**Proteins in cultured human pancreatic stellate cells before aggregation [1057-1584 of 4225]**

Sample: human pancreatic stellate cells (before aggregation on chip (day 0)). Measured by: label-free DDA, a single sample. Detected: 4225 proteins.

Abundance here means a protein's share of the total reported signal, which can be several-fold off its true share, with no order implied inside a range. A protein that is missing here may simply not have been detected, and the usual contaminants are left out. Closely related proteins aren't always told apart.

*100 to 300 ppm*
- ABCD3
- ACAA2
- ADD3
- AGK
- AGPS
- AHCYL1
- AIMP1
- AIMP2
- ALDH16A1
- ALDH1B1
- ALDH6A1
- AP1M1
- AP2M1
- ARL6IP1
- ARPC1A
- ASAP2
- ATG3
- ATG7
- BCKDHB
- BZW2
- CALD1
- CARM1
- CAST
- CAT
- CBS
- CBX3
- CDK2
- CHMP4B
- CKAP5
- CLIP1
- CNP
- COPG2
- COPS5
- COPZ1
- CPA4
- CPSF2
- CSK
- CSNK2A2
- CSNK2B
- CTSB
- CTTN
- CUL2
- CUL5
- DDT
- DDX27
- DHPS
- DIABLO
- DNM2
- DNPEP
- DPY30
- DYNC1LI2
- ECI2
- EFHD2
- EGFR
- EHD4
- EIF3D
- EMC1
- ERLIN1
- ERLIN2
- FAF1
- FAF2
- FAHD2A
- FAM120A
- FAM3C
- FEN1
- FHIP2A
- FHL2
- FLOT2
- FTSJ3
- GALK1
- GBA1
- GLG1
- GMPPA
- GNA11
- GNB2
- GORASP2
- GTF2I
- GTPBP4
- GYG1
- H1-0
- HADH
- HEBP1
- HERC4
- HM13
- HMOX2
- HNRNPF
- HSD17B11
- HSPE1
- IDE
- IDH3A
- IFI16
- ILK
- IPO9
- IST1
- ITGA6
- ITGAV
- KPNA3
- KPNA6
- LAMB1
- LAMC1
- LARP1
- LCP1
- LETM1
- LYPLA2
- MAGED2
- MAPK14
- MBOAT7
- MCTS1
- MEAK7
- MIA3
- MLEC
- MME
- MMS19
- MMUT
- MOB1B
- MRPL12
- MTREX
- NAPRT
- NAXE
- NCBP1
- NCLN
- NEDD8
- NEU1
- NIT2
- NOP2
- NQO1
- NRBP1
- NT5C2
- NUP85
- OGT
- OPA1
- PARP4
- PARVA
- PC
- PDCD5
- PDCD6
- PDCL3
- PES1
- PFKM
- PGAM5
- PGP
- PI4K2A
- PITPNA
- PLP2
- PLS1
- PMPCB
- POGLUT3
- POLR2A
- POLR2H
- PPP1R7
- PPP2CA
- PPP4R1
- PRCP
- PRKAR2A
- PRPSAP1
- PSIP1
- PSMB8
- PSME3
- PSPC1
- PSPH
- PTGES2
- PTMS
- PVR
- RAB3B
- RABGGTA
- RAD23A
- RBM14
- RBMX
- RCC1
- RCN2
- RDH11
- RELA
- RER1
- RHOC
- RO60
- ROCK2
- RPP30
- RSU1
- S100A10
- S100A16
- SAMM50
- SAR1B
- SDCBP
- SEPHS1
- SF1
- SF3B2
- SF3B4
- SLC12A9
- SLC1A4
- SLC25A11
- SLC7A5
- SMARCC1
- SNX15
- SOD2
- SPAG9
- STAT3
- STAU1
- STX4
- SUGT1
- SUMO1
- SUPT16H
- TECR
- THEM6
- TJP1
- TM9SF2
- TPM1
- TPP1
- TSNAX
- TTLL12
- TXNL1
- TYMS
- UAP1L1
- UBE2C
- UBL7
- UBXN1
- UCHL3
- VAC14
- VPS26A
- WDFY1
- WDR36
- XRN2
- ZFR
- ZPR1
- ZW10

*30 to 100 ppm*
- ABHD10
- ACBD3
- ACTBL2
- ADAM9
- ADPRS
- ADRM1
- AGR2
- AGRN
- AIFM2
- AIP
- ALDH2
- ALDOC
- APPL1
- ARF6
- ARL1
- ARMCX3
- ASAH1
- ASPH
- ATP1B1
- ATP5F1D
- ATP5ME
- ATP5MF
- ATP6V0D1
- ATP6V1H
- AXL
- B4GALT4
- BID
- BOP1
- BTF3L4
- CAB39
- CD2AP
- CERS2
- CHD3
- CISD2
- CLINT1
- CLPTM1
- CLTA
- CLTB
- COL6A1
- COMMD9
- COPS6
- COPS7B
- COPS8
- CPSF1
- CRTAP
- CSRP1
- CSTB
- CTBP1
- CTNND1
- CTSZ
- CYB5R1
- CYC1
- CYFIP1
- DAD1
- DAZAP1
- DCTN3
- DDX19A
- DFFA
- DHCR24
- DHFR
- DNAJC8
- DNAJC9
- DPP4
- DYNLRB1
- EBP
- EIF1AX
- EIF2B1
- ELP1
- ENDOD1
- EPG5
- EPS15
- EPS8L2
- ERAP1
- ERGIC1
- FADS2
- FAM50A
- FAM91A1
- FANCI
- FARSA
- FDXR
- FHL1
- FKBP1A
- FKBP9
- FLOT1
- FSTL1
- FTO
- GALNT2
- GCLM
- GGCT
- GLUL
- GMFB
- GNAI3
- GNE
- GNL3
- GNPNAT1
- GPX8
- GRSF1
- GSDME
- HACD3
- HCCS
- HEATR1
- HECTD1
- HEXA
- HIBADH
- HLA-B
- HMBS
- HMGB3
- HMGN1
- HNRNPH2
- HNRNPH3
- HOOK3
- HSBP1
- HSDL2
- HSPBP1
- IDI1
- IFITM3
- ILKAP
- IMPA1
- IQGAP3
- ISG15
- ITGA2
- ITPR3
- KANK2
- KDSR
- LACTB2
- LANCL1
- LRP1
- LSM8
- MAOA
- MAP2K2
- MCCC2
- ME1
- MOV10
- MRE11
- MT1X
- MTHFD1L
- MYO1D
- NAT10
- NCAPH
- NCSTN
- NDRG1
- NDUFA9
- NDUFS2
- NDUFS3
- NDUFV1
- NIBAN1
- NMD3
- NMT1
- NPC1
- NQO2
- NT5E
- NUCB2
- NUP133
- NUP160
- NUP37
- NUP54
- OSBP
- OVCA2
- PABPN1
- PAGE5
- PALLD
- PANK4
- PAPSS1
- PARN
- PDE12
- PDLIM1
- PDXDC1
- PICALM
- PLBD2
- PLPBP
- PLXNB2
- PMM2
- POFUT2
- POLR2E
- PPA2
- PPAT
- PPP1CC
- PPP1R12A
- PPP3CA
- PPP5C
- PPT1
- PRKAA1
- PRPF40A
- PRPF6
- PRPSAP2
- PRRC1
- PSMD9
- PYCR1
- QDPR
- QKI
- QSOX2
- QTRT1
- RAB13
- RAB35
- RAB3GAP1
- RAB6A
- RAB8A
- RALB
- RANBP3
- RAP2C
- RBM8A
- RCC2
- RFC4
- RFC5
- RHEB
- RIC8A
- RIF1
- RPL38
- RRAS2
- RTN3
- RXRB
- S100A13
- SACM1L
- SBDS
- SCRIB
- SEC23B
- SEC23IP
- SEC24A
- SEPTIN10
- SEPTIN11
- SERPINB9
- SF3B6
- SH3BGRL3
- SHCBP1
- SKIC2
- SLC16A1
- SLC16A3
- SLC25A10
- SLC25A13
- SLC2A1
- SLC39A14
- SMARCC2
- SNRPA
- SNRPE
- SNTB2
- SPCS2
- SPR
- SPTLC1
- SQSTM1
- SRI
- SRP72
- SRP9
- SRRM2
- SRSF3
- SRSF7
- SSRP1
- STT3A
- SUPT5H
- SYNJ2BP
- TACSTD2
- TBCD
- TBCE
- TBL1XR1
- TEX10
- TFAM
- TIAL1
- TIGAR
- TIMM44
- TIMM50
- TIPRL
- TJP2
- TM9SF3
- TM9SF4
- TMCO1
- TMED4
- TMED7
- TMEM33
- TMOD3
- TMPO
- TNPO2
- TOMM22
- TOMM34
- TOMM40
- TOR1AIP1
- TPM2
- TRA2B
- TRAPPC12
- TRIP12
- TRIP13
- TRMT10C
- TSPO
- TSR1
- TTC1
- TUBB3
- TUBG1
- U2AF1
- UBQLN1
- UBQLN2
- UCHL5
- UFD1
- UFL1
- UPP1
- USP15
- USP24
- VPS13A
- VPS37B
- VPS4B
- VTA1
- WDR18
- WDR77
- XPOT
- YARS2
- ZMPSTE24
- ZNF326